Xenopus laevis rpl23a 60S ribosomal protein L23a

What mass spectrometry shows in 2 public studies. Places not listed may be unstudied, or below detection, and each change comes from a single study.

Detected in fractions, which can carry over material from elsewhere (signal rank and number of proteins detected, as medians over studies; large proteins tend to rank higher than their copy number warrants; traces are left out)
egg extract, chromatin: no. 120 of 500 (1 study)

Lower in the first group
UV-C irradiated DNA vs untreated DNA [sperm chromatin re-isolated from Xenopus laevis egg extract]: 1.8-fold (n=4)
Polk depletion vs mock depletion, on UV-C treated sperm chromatin [chromatin-bound proteins from sperm chromatin incubated in Xenopus laevis egg extract]: 3.6-fold (n=4)